Homo sapiens AURKA Aurora kinase A [O14965] (entries 1 to 222 of 444)

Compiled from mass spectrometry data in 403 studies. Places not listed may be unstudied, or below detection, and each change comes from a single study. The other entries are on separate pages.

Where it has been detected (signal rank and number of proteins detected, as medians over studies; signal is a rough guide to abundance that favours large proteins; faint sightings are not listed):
- 2-cell embryo [#230 of 6100 (1 study)]
- germinal vesicle oocytes [#480 of 6000 (1 study)]
- oocytes [#350 of 1900 (1 study)]
- blastocyst [#660 of 5800 (1 study)]
- LM2 cells [#1300 of 7400 (1 study)]
- KM12L4a cells [#1500 of 5600 (1 study)]
- GP2d cells [#1700 of 6700 (1 study)]
- LP-1 cells [#1900 of 8100 (1 study)]
- RC-K8 cells [#1900 of 7800 (1 study)]
- HMC3 cells [#2000 of 8100 (2 studies, 1900 to 2100)]
- OECM-1 cells [#1800 of 6700 (1 study)]
- AC16 cells (Homo sapiens with Severe acute respiratory syndrome coronavirus 2) [#1500 of 4400 (1 study)]
- K029A cells [#1900 of 6600 (1 study)]
- Flp-In T-REx 293 cells [#2200 of 8300 (1 study)]
- lymphoma cell lines [#2400 of 9100 (1 study)]
- OVCAR-8 cells [#2100 of 6600 (1 study)]
- OPM-2 cells [#2300 of 8100 (1 study)]
- HUVEC-CS cells [#2000 of 5900 (1 study)]
- MUTZ-3 cells [#1700 of 4200 (1 study)]
- trophectoderm-like cells [#2400 of 8600 (1 study)]
- HFFF2 cells (Homo sapiens with Human betaherpesvirus 5) [#2200 of 6800 (1 study)]
- KM12 cells [#2000 of 5500 (2 studies, 1800 to 2200)]
- Panc-1 cells [#2200 of 6600 (5 studies, 2100 to 4000)]
- AC16 cells [#2300 of 6500 (2 studies, 2100 to 2500)]
- Caco-2 cells [#2100 of 5700 (4 studies, 1600 to 3800)]
- NCI-H23 cells [#2100 of 5400 (2 studies, 910 to 3300)]
- urothelial tumoroids [#1800 of 3800 (1 study)]
- OCI-Ly1 cells [#2600 of 7900 (1 study)]
- SNU-C5 cells (Homo sapiens with Escherichia coli) [#2800 of 9100 (1 study)]
- Huh7 cells (Homo sapiens with Severe acute respiratory syndrome coronavirus 2) [#2300 of 5900 (2 studies, 2200 to 2300)]
- 293T cells (Homo sapiens with Severe acute respiratory syndrome coronavirus 2) [#2600 of 7600 (1 study)]
- 293T cells [#2600 of 7600 (1 study)]
- TIG-3 cells [#2500 of 6700 (1 study)]
- KBM-7 cells [#2700 of 7500 (1 study)]
- HL-60 cells [#2300 of 5500 (4 studies, 2200 to 3900)]
- HT-29 cells [#2700 of 7500 (5 studies, 180 to 6000)]
- SNU-C5 cells [#2800 of 8000 (1 study)]
- skeletal muscle fibers [#1800 of 3200 (1 study)]
- NCI-H1568 cells [#2600 of 7200 (1 study)]
- C-28/I2 cells [#1900 of 3800 (1 study)]
- Caco-2 cells (Homo sapiens with Severe acute respiratory syndrome coronavirus 2) [#2300 of 5100 (4 studies, 1900 to 3600)]
- OV81.2 cells [#2700 of 7200 (1 study)]
- JJN-3 cells [#3000 of 8400 (1 study)]
- Hs 578T cells [#2400 of 5500 (1 study)]
- SK-MEL-28 cells [#3400 of 11000 (1 study)]
- SW1990 cells [#2800 of 7000 (1 study)]
- HAP1 cells [#2800 of 7100 (10 studies, middle half 2300 to 3100)]
- PEO1 cells [#2700 of 6300 (1 study)]
- CD4+ T cells [#3000 of 7700 (1 study)]
- MDA-MB-231 cells [#2400 of 5200 (24 studies, middle half 1900 to 3000)]
- BT-20 cells [#2600 of 6000 (2 studies, 2400 to 2900)]
- keratinocytes [#2200 of 4200 (1 study)]
- LX-2 cells [#3000 of 7300 (2 studies, 2900 to 3000)]
- glioblastoma cells [#2900 of 7200 (1 study)]
- HCCLM3 cells [#2700 of 5800 (1 study)]
- stem cell-derived cerebral organoids [#2600 of 5600 (1 study)]
- HLE-B3 cells [#2400 of 4600 (1 study)]
- A549 cells (Homo sapiens with Simian adenovirus Y25 with Severe acute respiratory syndrome coronavirus 2) [#2800 of 6400 (1 study)]
- pancreatic cancer cells [#3000 of 7000 (2 studies, 2900 to 3100)]
- MCF7 and T47D cells [#3100 of 7400 (1 study)]
- COR-L24 cells [#3300 of 8500 (1 study)]
- KYSE-270 cells [#3300 of 8300 (1 study)]
- DU145 cells [#2900 of 6200 (2 studies, 2700 to 3000)]
- cancer cell lines [#3000 of 6900 (2 studies, 3000 to 3100)]
- 1BR3-hTERT cells [#3200 of 7400 (1 study)]
- NCI-H929 cells [#3400 of 8500 (1 study)]
- A549 cells [#3100 of 6700 (14 studies, middle half 2600 to 4100)]
- BLM cells [#3300 of 7700 (1 study)]
- pluripotent stem cells [#2800 of 5600 (1 study)]
- Calu-3 cells [#3200 of 7400 (1 study)]
- embryonic stem cells [#3200 of 7200 (5 studies, 2800 to 5500)]
- Huh7 cells [#3300 of 7900 (6 studies, 1500 to 4100)]
- colorectal cancer organoids [#3000 of 6200 (1 study)]
- NCI-H2030 cells [#2800 of 5600 (2 studies, 2200 to 3500)]
- MFM223 and MDA-MB-231 cells [#3200 of 6900 (1 study)]
- AsPC-1 cells [#3100 of 6700 (1 study)]
- SU.86.86 cells [#3400 of 7900 (1 study)]
- Ewing sarcoma cells [#3300 of 7300 (1 study)]
- prostate cancer cells [#2900 of 5800 (2 studies, 320 to 5500)]
- BT-474 cells [#2900 of 5800 (4 studies, 2600 to 3100)]
- MDA-MB-468 cells [#3600 of 8800 (2 studies, 3100 to 4100)]
- NT2-D1 cells [#2700 of 4800 (1 study)]
- U1 cells (Homo sapiens with Human immunodeficiency virus 1) [#3100 of 6400 (1 study)]
- induced pluripotent stem cells [#3400 of 7800 (13 studies, middle half 2700 to 3500)]
- U937 cells [#2900 of 5400 (6 studies, 2400 to 3700)]
- SW480 cells [#3500 of 7900 (5 studies, 2800 to 3700)]
- A673 cells [#3100 of 6300 (1 study)]
- T47D cells [#3100 of 6400 (2 studies, 2700 to 3600)]
- 1321N1 cells [#4100 of 11000 (1 study)]
- MDA-MB-231-LM2 cells [#3000 of 5600 (1 study)]
- Flp-In 293 cells [#3500 of 7700 (1 study)]
- cultured cancer cells [#3600 of 8300 (1 study)]
- BT-549 cells [#3300 of 7000 (3 studies, 2700 to 3900)]
- urothelial cells (Homo sapiens with BK polyomavirus) [#3500 of 7500 (1 study)]
- HaCaT cells (Homo sapiens with Human alphaherpesvirus 1) [#3100 of 5800 (1 study)]
- NCI-H1650 cells [#2300 of 3300 (1 study)]
- urothelial tumor cells [#2500 of 3700 (1 study)]
- MEG-01 cells [#3500 of 7400 (1 study)]
- K562 cells [#3400 of 6900 (19 studies, middle half 2800 to 3600)]
- SKOV3-IP1 cells [#3200 of 6300 (1 study)]
- glioma stem cells [#3400 of 7000 (3 studies, 2000 to 6200)]
- HepG2 cells [#3400 of 7000 (14 studies, middle half 2800 to 4100)]
- Calu-3 cells (Homo sapiens with Severe acute respiratory syndrome coronavirus 2) [#3500 of 7400 (2 studies, 3500 to 3600)]
- THP-1 cells [#3200 of 6000 (5 studies, 1800 to 3800)]
- U2OS cells [#3400 of 7000 (10 studies, middle half 3100 to 4100)]
- OV231 cells [#3500 of 7200 (1 study)]
- HCT116 cells [#3700 of 7800 (7 studies, 3000 to 5000)]
- 143B cells [#2800 of 4500 (1 study)]
- H9 embryonic stem cells [#2800 of 4600 (1 study)]
- MOLM-13 cells [#3400 of 6600 (2 studies, 2000 to 4800)]
- HEK293T cells [#3500 of 7000 (21 studies, middle half 2600 to 4300)]
- tumor pericytes [#3100 of 5600 (1 study)]
- OE33 cells [#3100 of 5500 (1 study)]
- D283 Med cells [#4100 of 9600 (1 study)]
- T cells [#2800 of 4400 (1 study)]
- MIA PaCa-2 cells [#3300 of 6100 (6 studies, 2500 to 3600)]
- MOLT-4 cells [#3300 of 6100 (1 study)]
- T-REx-293 cells [#3600 of 7100 (2 studies)]
- NCI-H660 cells [#4100 of 9500 (1 study)]
- A1847 cells [#2800 of 4400 (1 study)]
- cultured breast cell line [#3600 of 6900 (1 study)]
- MEL202 R625G-DEG cells [#3800 of 7900 (1 study)]
- MDA-MB-415 cells [#2700 of 4000 (1 study)]
- LM3 cells [#3100 of 5300 (1 study)]
- SK-MEL-2 cells [#3500 of 6600 (1 study)]
- BE(2)-C cells [#3700 of 7400 (1 study)]
- urothelial cells [#3800 of 7500 (1 study)]
- iPSC-derived cardiomyocyte differentiation culture [#2900 of 4400 (1 study)]
- HepAD38 cells [#2900 of 4400 (1 study)]
- MV4-11 cells [#3900 of 8100 (2 studies, 2600 to 5200)]
- HPAC cells [#3400 of 6100 (1 study)]
- Hep3B2.1-7 cells [#3600 of 6600 (1 study)]
- UT-7 cells [#3400 of 5900 (1 study)]
- OVCAR-3 cells [#4100 of 8700 (2 studies, 2500 to 5700)]
- gastric cancer cell lines [#3800 of 7500 (1 study)]
- A549-hACE2 cells (Homo sapiens with Severe acute respiratory syndrome coronavirus 2) [#3700 of 6700 (1 study)]
- HEL cells [#3300 of 5500 (1 study)]
- PLB-985 cells [#3400 of 5900 (1 study)]
- H1299 cells [#3800 of 7300 (3 studies, 2700 to 3900)]
- NALM-6 cells [#4000 of 8100 (1 study)]
- SEM cells [#4000 of 8100 (1 study)]
- iPSC-derived cardiomyocytes [#4700 of 11000 (1 study)]
- fibroblasts (Homo sapiens with human cytomegalovirus) [#3700 of 6600 (1 study)]
- HEK293 Flp-In cells [#4100 of 8400 (1 study)]
- PL-21 cells [#3400 of 5700 (1 study)]
- HK-2 cells (Homo sapiens with Severe acute respiratory syndrome coronavirus 2) [#3000 of 4300 (1 study)]
- renal proximal tubular epithelial cells (Homo sapiens with BK polyomavirus) [#3900 of 7500 (1 study)]
- A549-ACE2 cells [#3600 of 6300 (1 study)]
- MelJuSo cells [#3700 of 6700 (1 study)]
- HEK293 cells [#3900 of 7200 (23 studies, middle half 3500 to 4500)]
- Mono-Mac-6 cells [#3500 of 6000 (1 study)]
- SUM159PT cells [#3700 of 6400 (3 studies, 2600 to 4400)]
- transplanted colon organoids [#3800 of 6700 (1 study)]
- QBI-293 cells [#3800 of 7000 (1 study)]
- KG-1 cells [#3600 of 6000 (1 study)]
- A375 cells [#3800 of 6800 (5 studies, 3400 to 5100)]
- T-ALL cells [#4000 of 7500 (1 study)]
- SaOS-2 cells [#3400 of 5400 (2 studies, 2600 to 4200)]
- A549-hACE2 cells [#3800 of 6700 (1 study)]
- EGI-1 cells [#3500 of 5800 (1 study)]
- SIG-M5 cells [#3600 of 5800 (1 study)]
- SKM-1 cells [#3600 of 6000 (1 study)]
- osteosarcoma cells [#3900 of 7100 (1 study)]
- UM-UC-3 cells [#3400 of 5200 (1 study)]
- PSN1 cells [#4400 of 8900 (1 study)]
- T24 cells [#4200 of 7700 (2 studies, 3100 to 5200)]
- RKO cells [#4000 of 7000 (5 studies, 2900 to 4500)]
- foreskin fibroblasts [#4500 of 9000 (1 study)]
- embryoid bodies [#4000 of 7200 (1 study)]
- Huh7 cells (Homo sapiens with SARS coronavirus) [#3800 of 6500 (1 study)]
- NB4 cells [#3700 of 6000 (1 study)]
- MM6 cells [#3700 of 5900 (1 study)]
- Mast97 cells [#4500 of 8700 (1 study)]
- KM12SM cells [#3900 of 6700 (1 study)]
- MCF-7 cells [#4100 of 7400 (13 studies, middle half 3500 to 4400)]
- LS1034 cells [#4300 of 7900 (1 study)]
- H460 cells [#3900 of 6500 (1 study)]
- A2780 cells [#4200 of 7600 (2 studies, 3700 to 4600)]
- MAST109 cells [#4500 of 8700 (1 study)]
- SK-BR-3 cells [#3600 of 5700 (2 studies, 3400 to 3900)]
- 22Rv1 cells [#4000 of 6600 (2 studies, 3100 to 4800)]
- OCI-AML5 cells [#3700 of 5900 (1 study)]
- GAMG cells [#4100 of 7000 (2 studies, 4000 to 4100)]
- NCI-H1975 cells [#4300 of 7900 (1 study)]
- DLD-1 cells [#4600 of 8900 (3 studies, 4500 to 5300)]
- fibroblasts [#4300 of 7600 (1 study)]
- Huh7 cells (Homo sapiens with MERS coronavirus) [#4100 of 6900 (1 study)]
- MD55A3 cells [#4300 of 7700 (1 study)]
- LPS141 cells [#4500 of 8200 (1 study)]
- U-87 MG cells [#4400 of 7900 (2 studies, 3600 to 5100)]
- colon goblet cells [#4100 of 6800 (1 study)]
- A431 cells [#4400 of 8000 (2 studies, 3800 to 5000)]
- SW620 cells [#4200 of 7300 (2 studies, 3800 to 4700)]
- MM.1S cells [#4300 of 7600 (2 studies, 4200 to 4500)]
- WM239A cells [#4200 of 7200 (1 study)]
- giant cell tumor of bone cells [#4200 of 7000 (1 study)]
- OCI-AML3 cells [#3900 of 6000 (1 study)]
- RCC4 cells [#4000 of 6300 (1 study)]
- A549 cells (Homo sapiens with Influenza B virus) [#3700 of 5300 (1 study)]
- HMy2.C1R cells [#4500 of 7700 (1 study)]
- Jurkat cells [#4400 of 7500 (9 studies, middle half 3900 to 4900)]
- HFFF2 cells [#4200 of 6700 (1 study)]
- colon cancer cells [#4000 of 6100 (1 study)]
- HT-1080 cells [#4700 of 8200 (1 study)]
- A549-ACE2 cells (Homo sapiens with Severe acute respiratory syndrome coronavirus 2) [#4100 of 6300 (1 study)]
- HaCaT cells [#4700 of 8400 (3 studies, 2900 to 6200)]
- luminal progenitor cells [#4000 of 5800 (1 study)]
- fibroblasts (Homo sapiens with Human betaherpesvirus 5) [#4300 of 6900 (1 study)]
- SD-1 cells [#3900 of 5700 (1 study)]
- CD8+ CAR-T cells [#4200 of 6400 (1 study)]
- OCI-AML2 cells [#4100 of 6100 (1 study)]
- KM12C cells [#4300 of 6800 (1 study)]
- SET-2 cells [#4100 of 5900 (1 study)]
- Merkel cell carcinoma xenograft tumor (Homo sapiens with Mus musculus) [#5500 of 11000 (1 study)]
- renal proximal tubular epithelial cells [#4600 of 7500 (1 study)]
- PC-3 cells [#4600 of 7200 (4 studies, 4100 to 6100)]
- LS174T cells [#4200 of 6000 (1 study)]
- HFFF-TERT fibroblasts (Homo sapiens with Human betaherpesvirus 5) [#4800 of 7800 (1 study)]
- LNCaP AI cells [#4500 of 6700 (1 study)]
- SK-MEL-147 cells [#4900 of 8000 (1 study)]
- iPSC-derived endothelial cells [#4600 of 6700 (1 study)]
- SNU-423 cells [#4600 of 6600 (1 study)]